**LOC542698 – Isocitrate dehydrogenase, Zea mays**

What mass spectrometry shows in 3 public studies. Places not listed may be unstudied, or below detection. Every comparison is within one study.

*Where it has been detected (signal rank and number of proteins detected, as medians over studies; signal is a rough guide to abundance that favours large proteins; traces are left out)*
root — #660 of 1600 (2 studies, 560 to 750)
leaf — #730 of 1700 (1 study)

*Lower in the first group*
water stress vs well-watered — leaves of drought-sensitive popcorn inbred line L61 (Zea mays var. everta) — 2.4x (n=3)